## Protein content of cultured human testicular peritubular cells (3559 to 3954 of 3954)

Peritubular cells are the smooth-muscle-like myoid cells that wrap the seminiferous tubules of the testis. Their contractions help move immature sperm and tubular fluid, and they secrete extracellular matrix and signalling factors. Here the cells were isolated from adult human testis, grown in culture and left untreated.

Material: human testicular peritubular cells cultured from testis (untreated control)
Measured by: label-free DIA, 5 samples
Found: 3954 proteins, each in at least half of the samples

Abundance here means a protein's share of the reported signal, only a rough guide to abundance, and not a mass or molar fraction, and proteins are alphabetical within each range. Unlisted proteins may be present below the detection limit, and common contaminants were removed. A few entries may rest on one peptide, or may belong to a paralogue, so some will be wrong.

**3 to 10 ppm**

ABCF3
ABR
ACSF3
ACSS1
AFG2A
AGO1
AKAP8L
ALAD
ARFGEF1/ARFGEF2
ARFGEF2
ARHGEF12
ARHGEF40
ARL6IP4
ARPIN
ASAP1
ASAP3
ASB6
ASDURF
ASH2L
ASPSCR1
ATG16L1
ATG5
ATP13A3
ATP6V1F
ATRX
ATXN7L3B
B3GAT3
B4GALT1
BACE1
BAG1
BAG4
BAG5
BAZ1B
BCAP29
BCL10
BICD2
BMS1
BORCS6
BORCS7
BPHL
BRCC3
BSDC1
C1orf174
CAMK2G
CAMLG
CAMSAP2
CC2D1A
CC2D1B
CCDC127
CD99L2
CDC42BPA
CERT1
CHPF
CLASP1
CLASP2
CMC1
CNOT11
COIL
COL15A1
COMMD4
COMMD5
COMMD7
COMMD9
CPSF1
CRBN
CROT
CTDNEP1
CYGB
DCAF7
DCTN6
DDX47
DECR2
DEPTOR
DES
DHX30
DMAP1
DNAJC25
DOCK1
DPF2
EMILIN1
ENPP1
EPM2AIP1
ERCC3
EXD2
FAM120B
FAM234A
FBXO7
FNTA
FOSL2
GALNT7
GEMIN4
GEMIN5
GFPT2
GGT7
GLA
GLB1L3
GMDS
GOLPH3
GON7
GPAT4
GPKOW
GPR180
GPR89B/GPR89A
GRAMD2B
GSK3A
GTPBP1
HARS2
HAT1
HDAC7
HDGFL3
HECTD1
HGH1
HIKESHI
HPCAL1
HSDL1
HSPA12B
HSPA14
HSPA2
HTATSF1
HTT
IGFBP6
IMPDH1
INA
INTS7
IRF9
ISG15
ISOC2
ITPK1
ITPRID2
KCNK6
KDELR1
KIF13A
KLC2
KLHDC4
KTI12
LACTB2
LAGE3
LCMT1
LDAH
LEMD3
LOXL4
LPGAT1
LPXN
LRRC8A
MAD1L1
MAGED1
MAP2
MAPK9/MAPK10
MBOAT2
MCM6
MDFIC
METTL26
MFN1
MGAT2
MICU1
MLST8
MMAA
MON2
MRPL30
MRPL48
MRPS14
MRPS26
MSI2
MT-ND3
MTPAP
MYCBP2
NAXD
NCBP3
NCK2
NCS1
NDUFAF4
NEDD4
NEDD4L
NFIC
NHERF2
NOP53
NR2F1/NR2F2
NUDCD3
NUFIP2
NUP188
NUP43
OGFOD3
OXR1
PDE5A
PFDN4
PFN3
PIEZO1
PIK3R1
PIP5K1A/PIPSL/PIP5K1C
PIR
PITHD1
PLCB3
PLCD1
PLTP
PLXNB1
PNKP
POLDIP2
POLR2G
PPAT
PPID
PPP1R1B
PPP2R5C
PPP2R5E
PPP6R3
PRNP
PRPF38A
PTGR3
PTP4A1
QNG1
RAB2B
RAB41
RABL2A/RABL2B
RASAL2
RBBP6
RBBP9
RBM15
RCL1
RFT1
RHOT2
RIPK1
RIPOR1
RNASET2
RNF149
RNF167
ROMO1
RRM1
RSF1
RTL8B
RUFY3
RWDD4
SAMD4B
SDR39U1
SERINC5
SERPINB2
SERPINB8
SERPING1
SGCB
SIDT2
SIRPG/SIRPA
SLC16A7
SLC25A13
SLC2A1
SLC2A13
SMAP
SMG8
SPAST
SPOCK1
SPRYD7
STK11IP
STX2
SUGP2
SUPT6H
SYNM
TAB1
TAF15
TBC1D24
TBK1
TBL3
TIMMDC1
TJAP1
TK2
TLR3
TMEM200A
TMEM258
TMEM87B
TNFRSF10B
TNPO2
TOX4
TRAFD1
TRAPPC5
TRIAP1
TRIM22
TRIM56
TSPYL5
TTC9
UBAP2
UBASH3B
UBE4B
UGGT2
UHRF1/UHRF2
UMAD1
UNC93B1
UQCR10
UQCR11
USP47
UXS1
VMP1
VPS52
VWA8
WDR33
WDR37
WDR48
WDR6
WDR74
WTAP
YME1L1
YY1/ZFP42
ZC3H4
ZC3H7B
ZDHHC5
ZFYVE16
ZNF622

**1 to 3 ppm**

AKAP13
ANAPC7
ANGPTL2
ANKLE2
ANXA10
ARHGEF17
ARL15
ATP9B/ATP9A
B4GALT4
BLOC1S3
BMP2K
BRI3
C17orf75
C1GALT1C1
CALHM5
CDC16
CDK2AP1
CNOT10
CRYBG1
DIPK2A
DMD
DPY19L1
EEFSEC
EFNB1
EHHADH
ELAC2
ERCC5
FAM210B
FLAD1
GATAD2A
GATD1
GHDC
HPS6
HSF1
KCMF1
LCLAT1
LLGL1
LMBRD1
LRRC8C
LRRC8D
MEAK7
MEPCE
MFSD12
MIB1
MPC2
MRPL17
MT-ND5
MTHFR
MTRR
MYH14
NHSL3
NOP10
NOP9
PARP14
PBX1
PCID2
PKN2
PRKD1
RAB29
RELCH
RSRC2
SCLY
SH3PXD2A
SLC38A9
SLU7
SORBS2
SSU72
STC2
TATDN1
TBC1D10A
TBC1D22A
TERF2IP
TIMM22
TMEM175
TMEM47
TMEM87A
TPRKB
TPST1
TSPAN14
TUBGCP2
URM1
VAV2
VKORC1L1
VPS33A
VPS33B
VPS35L
WDR91
ZC3H11A/ZC3H11B/ZC3H11C
ZC3HC1
ZFYVE1

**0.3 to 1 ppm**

KIF1C
KRI1
MCC
PIK3C2A